# Mus musculus Antigen peptide transporter 1 (Tap1) [P21958]

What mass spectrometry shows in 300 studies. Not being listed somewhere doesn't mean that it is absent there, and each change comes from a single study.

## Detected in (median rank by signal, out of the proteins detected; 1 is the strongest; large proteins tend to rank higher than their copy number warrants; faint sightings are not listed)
- blood myeloid cells; no. 130 of 6000 (1 study)
- gonadal white adipocytes; no. 350 of 7600 (1 study)
- spinal cord macrophages; no. 440 of 8400 (1 study)
- naive CD4+ T cells; no. 340 of 3500 (4 studies, 200 to 640)
- spleen B cells; no. 480 of 5900 (2 studies, 390 to 560)
- B cells; no. 480 of 6000 (3 studies, 180 to 1400)
- naive CD8+ T cells; no. 480 of 4700 (2 studies, 440 to 510)
- CD4+ T cells; no. 550 of 6100 (9 studies, middle half 420 to 890)
- cytotoxic T cells; no. 580 of 6600 (5 studies, 410 to 640)
- cortical thymic epithelial cells; no. 410 of 2900 (1 study)
- activated B cells; no. 680 of 7800 (2 studies, 650 to 720)
- lung tumor; no. 610 of 5500 (1 study)
- lymph node T cells; no. 720 of 7000 (1 study)
- CD8+ T cells; no. 730 of 6500 (14 studies, middle half 470 to 1000)
- γδT17 cells; no. 720 of 6100 (1 study)
- T cells; no. 670 of 5100 (4 studies, 330 to 1000)
- splenic CD4+ T cells; no. 400 of 1700 (1 study)
- activated CD4+ T cells; no. 690 of 4600 (2 studies, 420 to 960)
- MutuDC cells; no. 820 of 6400 (1 study)
- thymus; no. 910 of 7800 (3 studies, 850 to 1400)
- AML cells; no. 820 of 5600 (1 study)
- liver sinusoidal endothelial cells; no. 930 of 6500 (1 study)
- dendritic cells; no. 280 of 560 (1 study)
- hematopoietic progenitor cells; no. 970 of 6600 (1 study)
- splenic red pulp macrophages; no. 960 of 6400 (1 study)
- Th17 cells; no. 850 of 4600 (2 studies, 800 to 910)
- Hoxb8-FL cells; no. 650 of 2600 (1 study)
- natural killer cells; no. 870 of 4600 (1 study)
- marginal zone B cells; no. 920 of 4900 (1 study)
- splenic marginal zone B cells; no. 930 of 4900 (1 study)
- activated splenocytes; no. 960 of 5000 (1 study)
- T-cell blasts; no. 880 of 4100 (1 study)
- bone marrow-derived dendritic cells (Mus musculus with Murine coronavirus); no. 690 of 2600 (1 study)
- spleen; no. 1200 of 6300 (12 studies, middle half 590 to 1900)
- blood basophils; no. 890 of 3700 (1 study)
- lineage-negative bone marrow cells; no. 930 of 4000 (1 study)
- liver-recruited macrophages; no. 1100 of 4600 (1 study)
- kidney glomerulus; no. 1500 of 8800 (1 study)
- cecal submucosal edema; no. 760 of 2100 (1 study)
- colon epithelium (Mus musculus with Citrobacter rodentium); no. 1300 of 6300 (1 study)
- activated T cells; no. 820 of 2300 (1 study)
- bone marrow-derived dendritic cells; no. 940 of 2900 (2 studies, 720 to 1200)
- ML-1 cells; no. 1500 of 7000 (1 study)
- colon (Mus musculus with Citrobacter rodentium); no. 1200 of 4700 (1 study)
- liver endothelial cells; no. 1100 of 4100 (1 study)
- leukemia stem cells; no. 1400 of 6100 (2 studies, 960 to 1800)
- hepatocytes; no. 1500 of 7100 (2 studies, 1300 to 1700)
- preosteoclasts; no. 1300 of 5600 (1 study)
- gastric epithelial cells; no. 1200 of 4400 (1 study)
- preMegE bone marrow progenitors; no. 1200 of 4200 (1 study)
- bone marrow-derived macrophages; no. 1300 of 5100 (11 studies, middle half 1200 to 1400)
- Hepa 1-6 cells; no. 1600 of 7800 (1 study)
- pericytes; no. 1300 of 5000 (1 study)
- induced regulatory T cells; no. 1200 of 3800 (1 study)
- forebrain; no. 1700 of 7600 (1 study)
- bone marrow monocytes; no. 1200 of 4100 (1 study)
- bone marrow neutrophils; no. 1200 of 4000 (3 studies, 1100 to 1400)
- Th2 cells; no. 1700 of 7200 (2 studies, 780 to 2600)
- cultured microglia; no. 1700 of 7000 (1 study)
- small intestine epithelium; no. 1400 of 4900 (1 study)
- ileum; no. 1300 of 3800 (2 studies, 900 to 1600)
- bone marrow inflammatory monocytes; no. 1700 of 6700 (1 study)
- preCFU-E bone marrow progenitors; no. 1400 of 4400 (1 study)
- colon epithelial cells; no. 1600 of 5800 (4 studies, 1200 to 1900)
- colon; no. 1400 of 4400 (8 studies, middle half 1100 to 1800)
- synovial fluid cells; no. 1200 of 3100 (1 study)
- lung neutrophils; no. 1300 of 4000 (2 studies, 1200 to 1500)
- intestinal villus; no. 710 of 1000 (1 study)
- osteoclasts; no. 1300 of 3400 (1 study)
- bone marrow pro/pre-B cells; no. 1500 of 4200 (1 study)
- GT1-7 cells; no. 1400 of 3700 (1 study)
- subcutaneous adipose tissue; no. 2200 of 8700 (1 study)
- lung; no. 1800 of 5700 (16 studies, middle half 1300 to 2100)
- adipose tissue; no. 2000 of 6500 (1 study)
- bone marrow; no. 2200 of 7600 (2 studies, 2100 to 2200)
- Ba/F3 cells; no. 1900 of 5700 (1 study)
- abscess interface (Mus musculus with Staphylococcus aureus); no. 1200 of 2200 (1 study)
- MH22a cells; no. 2000 of 6300 (1 study)
- small intestine; no. 2000 of 6000 (2 studies, 1400 to 2600)
- peritoneal macrophages; no. 2100 of 6800 (1 study)
- glomerular endothelial cells; no. 1600 of 4000 (1 study)
- macrophages; no. 1900 of 5500 (2 studies, 1100 to 2800)
- visceral adipose tissue; no. 2500 of 8700 (1 study)
- peritoneal mast cells; no. 1900 of 4700 (1 study)
- peritoneal exudate cells; no. 1900 of 4700 (1 study)
- podocytes; no. 2000 of 5500 (2 studies, 2000 to 2100)
- subcutaneous white adipose tissue; no. 2200 of 6100 (3 studies, 2100 to 2500)
- jejunum; no. 2500 of 7600 (2 studies, 2000 to 3000)
- Hoxb8-derived neutrophils; no. 1800 of 3900 (1 study)
- epididymal white adipose tissue; no. 2400 of 6700 (2 studies, 2200 to 2600)
- Y1 cells; no. 1700 of 3400 (1 study)
- alveolar macrophages; no. 1900 of 4000 (1 study)
- quadriceps muscle; no. 1700 of 3100 (1 study)
- sublingual gland; no. 1900 of 3900 (1 study)
- skin fibroblasts; no. 2300 of 5400 (1 study)
- brain endothelial cells; no. 2100 of 4300 (5 studies, 600 to 2900)
- fibroblasts; no. 2600 of 6400 (2 studies, 1600 to 3600)
- testis; no. 2700 of 6600 (2 studies, 1500 to 3800)
- Hoxb8 progenitor cells; no. 2300 of 4800 (1 study)
- intestine; no. 2600 of 6200 (2 studies, 2400 to 2800)
- cortical astrocytes; no. 2700 of 6500 (1 study)
- N9 microglia; no. 2700 of 6300 (1 study)
- J774A.1 cells; no. 2600 of 5900 (1 study)
- gonadal adipose tissue; no. 2700 of 6400 (1 study)
- distal colon; no. 2600 of 6000 (1 study)
- pancreatic islets; no. 3000 of 7200 (4 studies, 1600 to 3900)
- BV-2 cells; no. 2900 of 7100 (2 studies, 2700 to 3200)
- microglia; no. 2800 of 6100 (8 studies, middle half 1500 to 3800)
- RAW264.7 cells; no. 2600 of 5300 (3 studies, 1800 to 2900)
- embryonic fibroblasts; no. 3100 of 7700 (5 studies, 2000 to 4800)
- intestinal epithelial cells; no. 3100 of 7300 (1 study)
- submandibular gland; no. 2300 of 3900 (1 study)
- immortalized macrophages; no. 2100 of 3400 (2 studies, 1300 to 3000)
- liver; no. 2800 of 5700 (51 studies, middle half 2100 to 3100)
- large intestine; no. 3200 of 7300 (1 study)
- glomeruli; no. 3800 of 9700 (1 study)
- bEnd.3 cells; no. 2900 of 5300 (2 studies, 2300 to 3400)
- proximal colon; no. 3100 of 5900 (1 study)
- cardiomyocytes; no. 2900 of 5500 (1 study)
- dorsal root ganglion; no. 3700 of 8800 (2 studies, 3600 to 3900)
- skin; no. 3000 of 5400 (2 studies, 1300 to 4700)
- mesangial cells; no. 2400 of 3500 (1 study)
- diaphragm; no. 3200 of 6100 (1 study)
- calvaria; no. 2900 of 4600 (1 study)
- circle of Willis; no. 2800 of 4000 (1 study)
- kidney; no. 3400 of 5800 (7 studies, 2300 to 5000)
- forearm bone; no. 3600 of 6400 (1 study)
- brown adipose tissue; no. 3100 of 4700 (3 studies, 2700 to 3700)
- pelvis; no. 3500 of 6100 (1 study)
- heart; no. 3300 of 5300 (6 studies, 1800 to 3500)
- lung fibroblasts; no. 3900 of 7100 (1 study)
- calvarial osteoblasts; no. 3300 of 4800 (1 study)
- stomach; no. 4100 of 7700 (3 studies, 3500 to 5600)
- sciatic nerve; no. 4000 of 7000 (3 studies, 2500 to 5000)
- ovary; no. 3900 of 6900 (2 studies, 2700 to 5100)
- NSC-34 cells; no. 3800 of 6300 (1 study)
- heart left ventricle; no. 3400 of 5000 (1 study)
- thoracic aorta; no. 4300 of 7900 (1 study)
- pancreas; no. 4200 of 7400 (2 studies, 3800 to 4500)
- immortalized bone marrow-derived macrophages; no. 4000 of 6300 (1 study)
- Neuro-2a cells; no. 4300 of 7200 (2 studies, 4200 to 4500)
- femur; no. 4100 of 6200 (1 study)
- hepatoma cells; no. 5000 of 8600 (1 study)
- blood progenitor cells; no. 5200 of 8300 (1 study)
- IMG microglial cells; no. 5100 of 7700 (2 studies, 4600 to 5600)
- brain; no. 6100 of 11000 (1 study)

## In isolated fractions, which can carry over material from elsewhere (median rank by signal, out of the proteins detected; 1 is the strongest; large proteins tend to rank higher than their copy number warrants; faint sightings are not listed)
- splenic dendritic cells, intracellular compartment; no. 100 of 1500 (1 study)
- spleen, integral membranes; no. 170 of 2200 (1 study)
- bone marrow, membranes; no. 470 of 8500 (1 study)
- splenic dendritic cells, plasma membrane; no. 200 of 1400 (1 study)
- intestine, integral membranes; no. 250 of 1900 (1 study)
- J774 macrophages, light membranes; no. 480 of 3100 (1 study)
- GT1-7 cells, mitochondria; no. 520 of 3400 (1 study)
- GT1-7 cells, light organelle pellet; no. 570 of 3500 (1 study)
- lung, integral membranes; no. 490 of 2200 (1 study)
- brain microvessels, microvascular fragments; no. 1500 of 9100 (1 study)
- mesothelial cells, membranes; no. 1700 of 6000 (1 study)

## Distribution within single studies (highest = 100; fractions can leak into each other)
- liver 100, kidney 48, brain 27
- spleen 100, thymus 25, lung 24
- cultured microglia 100, BV-2 cells 44, microglia 17
- liver 100, kidney 54, brain 29
- small intestine 100, lung 78, spleen 73, subcutaneous white adipose tissue 59, down to kidney 16
- fractions of 4T1 cells: blebbisomes 100, 2800 g pellet 98, large extracellular vesicles 82, motile vesicles 72, down to small extracellular vesicles 24

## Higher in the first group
- Myc knockout vs control [splenic follicular B cells from mice, sorted and activated in culture with anti-IgM and IL-4 for 24 h]: 1.8× (n=3)
- obese vs lean mice, ultracentrifugation-isolated AdEVs [adipocyte-derived extracellular vesicles from epididymal white adipose tissue of male C57BL/6J mice, isolated by ultracentrifugation]: 1.7× (n=4)
- LPS vs untreated [bone marrow-derived macrophages of C57BL/6 mice differentiated in culture with CSF1]: 2.8× (n=3)
- LPS (10 ng/ml, 24 h) vs untreated [bone marrow-derived macrophages differentiated in vitro with M-CSF from C57BL/6J mice]: 2.1× (n=4)
- DSS colitis vs untreated [FFPE colon tissue of mice]: 2.9× (n=3)
- DSS colitis day 10 vs healthy [decellularized extracellular matrix of colon from mice]: 1.9× (n=5)
- wild-type C. rodentium-attached cells (6 dpi) vs uninfected [EpCAM+ colonic epithelial cells sorted from distal colon of C57BL/6 mice]: 1.8× (n=3)
- CRM12 C. rodentium-attached cells (6 dpi) vs uninfected [EpCAM+ colonic epithelial cells sorted from distal colon of C57BL/6 mice]: 1.4× (n=3)
- treated vs untreated [distal colon of mice]: 2.4× (n=8)
- CYLD-deficient vs wild-type, day 3 of reprogramming [mouse embryonic fibroblasts and early iPSC colonies during reprogramming with Yamanaka factors]: quantified only in KO day 3 (n=3)
- RDEB vs wild type, 3-4 weeks old [forepaws of mice]: quantified only in RDEB 4 wk (n=3)
- Rbm20 R636Q knock-in vs wild type [NP-40 soluble fraction of left ventricles of 14-17 week old mice]: 1.6× (n=6)
- day 4 neutrophils vs day 0 progenitors, control cells [neutrophils differentiated from mouse Hoxb8 cells for 4 days vs mouse Hoxb8 cell-derived progenitors, before differentiation]: 1.5× (n=3)
- LPS (24 h) vs untreated, in wild type cells [immortalized adult-derived mouse microglial (IMG) cells]: 2.8× (n=3)
- LPS (24 h) vs untreated, in Kdm5b knockout cells [immortalized adult-derived mouse microglial (IMG) cells]: 1.7× (n=3)
- LPS (12 h) vs untreated [immortalised bone marrow-derived macrophages (iBMDM) from mice, control sgRNA]: 1.8× (n=4)
- wild-type Citrobacter rodentium infection vs uninfected [intestinal epithelial cells isolated from the colon of mice]: 2.6× (n=2)
- infection with Citrobacter rodentium lacking Map and EspF vs uninfected [intestinal epithelial cells isolated from the colon of mice]: 2.2× (n=2)
- unilateral ureteral obstruction vs sham operation [kidney of adult mice]: quantified only in UUO (n=5)
- 4 weeks vs 1 week of age [kidney of C57BL/6J mice]: 1.7× (n=10)
- sepsis-associated acute kidney injury vs sepsis without kidney injury, both 24 h after LPS [kidney of adult male C57BL/6 mice]: 3.9× (n=6)
- liver-specific Uox knockout vs control [kidney of mice with hepatocyte-specific Uox deletion and control mice]: 1.8× (n=6)
- AML1-ETO-driven vs MLL-AF9-driven leukemia [leukemia stem cell-enriched GFP+Kit+ bone marrow cells from mice transplanted with LSK cells transduced with an oncogene]: 1.8× (n=4)
- CDAHFD vs regular chow [liver of mice]: 1.5× (n=6)
- CGI-58 ASO vs control ASO, both on CDAHFD [liver of mice fed a choline-deficient, L-amino acid-defined, high-fat diet]: 1.5× (n=6)
- HPRT1 DsiRNA lipid nanoparticles vs no lipid nanoparticles, wild type [liver of mice]: 2.8× (n=3)
- HPRT1 DsiRNA lipid nanoparticles vs no lipid nanoparticles, LDLR knockout [liver of mice]: 2.5× (n=3)
- advanced NASH (fibrotic) vs normal [liver of mice]: 1.6× (n=8)
- high-fat diet with ethanol in drinking water vs untreated [peptidisc membrane protein library from liver of mice]: quantified only in Liver HFD+ethanol (n=3)
- hepatocyte-specific Atg7 knockout vs control [cytoplasmic fraction of livers from 3-month-old C57BL/6 mice]: 6.2×
- hepatocyte Atg7 knockout with p62 S351A vs control [cytoplasmic fraction of livers from 3-month-old C57BL/6 mice]: 4×
- hepatocyte Atg7 knockout with p62 T352A vs control [cytoplasmic fraction of livers from 3-month-old C57BL/6 mice]: 4.8×
- LPS vs saline control [lung of adult male C57BL/6 mice]: 1.6× (n=3)
- bleomycin vs saline, in Vcan heterozygous mice [lung tissue of mice]: 1.6× (n=3)
- Neisseria OMVs (50 µg/mL, 24 h) vs PBS [mouse macrophages in culture]: 2.7× (n=3)
- LPS (100 ng/ml, 24 h) vs untrained [macrophages differentiated in culture from mouse Hoxb8 progenitors with M-CSF]: 6.6× (n=4)
- poly(I:C) (10 µg/ml, 24 h) vs untrained [macrophages differentiated in culture from mouse Hoxb8 progenitors with M-CSF]: 8.4× (n=4)
- IgE, IL-4 and IL-33 vs untreated [cultured primary mouse mast cells]: 1.6× (n=4)
- human P301L tau AAV vs control AAV, without prior alcohol [FACS-sorted microglia from brains of adult C57BL/6 mice]: 2.2× (n=15)
- rd10 (vehicle-treated) vs normal C57BL/6J [neural retina of mice at postnatal day 18]: quantified only in rd10 vehicle (n=4)
- cerulein-induced acute pancreatitis vs sham [pancreas of mice]: 2.8× (n=6)
- beta-cell Vps41 knockout vs floxed control [pancreatic islets of female mice]: 1.7× (n=3)
- treated vs untreated [proximal colon of mice]: 2.6× (n=8)
- IFN-γ and LPS (24 h) vs untreated [mouse RAW264.7 macrophage cell line]: 2.8× (n=3, technical repeats)
- IFN-γ activation vs resting [phagosomes isolated from RAW264.7 mouse macrophages]: 19× (n=3)
- LPS vs untreated, in ROSA control knockout cells [RAW264.7-Dox-Cas9 mouse macrophage cells with Cas9 induced by doxycycline]: 3.6× (n=3)
- 14-week-old vs 4-week-old females [sciatic nerve of C57BL/6J mice]: 1.6× (n=3)
- 4 weeks vs 1 week of age [spleen of C57BL/6J mice]: 3.9× (n=10)
- Stat3 S727 mutant vs wild type [in vitro differentiated Th17 T cells from mouse]: 1.6× (n=4)

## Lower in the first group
- activated vs naive [primary B cells from mouse lymph nodes]: 1.9× (n=3)
- anti-IgM (40 h) vs naive [B cells purified from lymph nodes of adult C57BL/6 mice]: 1.5× (n=3)
- Acly shRNA knockdown vs control [mouse C3H10T1/2 cells]: 4.1× (n=3)
- 96 h vs 0 h [mouse embryonic stem cell-derived gastruloids]: quantified only in 0 h (n=3)
- 120 h vs 0 h [mouse embryonic stem cell-derived gastruloids]: quantified only in 0 h (n=3)
- Kdm5b knockout pool vs wild type, both with LPS for 24 h [immortalized adult-derived mouse microglial (IMG) cells]: 2.2× (n=3)
- LPS (6 h) vs untreated [immortalized mouse macrophages (wild type)]: 4.5× (n=3)
- LPS (24 h) vs untreated [immortalized mouse macrophages (wild type)]: 6.5× (n=3)
- high-fat diet-induced obesity vs chow-fed control [inguinal white adipose tissue of adult male C57BL/6J mice]: 1.9× (n=5)
- 24 h activation with anti-CD3/CD28 vs resting, young mice [naive CD4+ T cells purified from spleens of mice]: 1.8× (n=3)
- Psmb7 knockout vs ROSA control knockout, both stimulated with LPS [RAW264.7-Dox-Cas9 mouse macrophage cells with Cas9 induced by doxycycline]: 1.6× (n=3)
- cold (5 °C) vs thermoneutral (30 °C), 3 weeks [subcutaneous white adipose tissue of male C57BL/6J mice]: 2× (n=5)

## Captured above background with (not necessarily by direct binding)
- CD5-OST pull-down vs wild-type control pull-down, anti-CD3 and anti-CD4 stimulation for 120 s [Strep-Tactin pull-downs from short-term expanded primary CD4+ T cells of mice]: 6× (n=3)
- CD5-OST pull-down vs wild-type control pull-down, anti-CD3 and anti-CD4 stimulation for 300 s [Strep-Tactin pull-downs from short-term expanded primary CD4+ T cells of mice]: 2.9× (n=3)

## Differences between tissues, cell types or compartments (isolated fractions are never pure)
- MoVes vs small EVs [extracellular vesicles from mouse 4T1 breast cancer cells]: 3.4× higher (n=3)
- isolated brain endothelial cells vs full brain tissue [Mus musculus]: 12× higher (n=4)
- dorsal spinal cord vs dorsal root ganglia [Mus musculus]: 5.9× lower (n=6)
- kidney vs brain [Mus musculus]: 1.8× higher (n=2)
- kidney vs liver, ZT7 [Mus musculus nuclear extract]: 6.1× lower (n=3)
- kidney vs liver, ZT10 [Mus musculus nuclear extract]: 3.2× lower (n=3)
- liver vs brain [Mus musculus]: 3.7× higher (n=2)
- liver vs brain [Mus musculus]: 3.4× higher (n=2)
- lung vs kidney [Mus musculus]: quantified only in lung (n=3)
- mesangial cells vs endothelial cells [Mus musculus]: 2.6× lower (n=5)
- TIS vs parental cell lysate [Mus musculus T-cell blasts]: 4.2× lower (n=3)
- exosomes vs parental cell lysate [Mus musculus T-cell blasts]: 3.4× lower (n=3)
- thymus vs spleen [Mus musculus]: 4.6× lower (n=3)

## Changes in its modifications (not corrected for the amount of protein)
- S464 phosphorylation (P21958): HBSS starvation (1 h) vs fed DMEM, in ULK1-re-expressing cells [ULK1/ULK2 double knockout mouse embryonic fibroblasts]: 2× lower (n=5)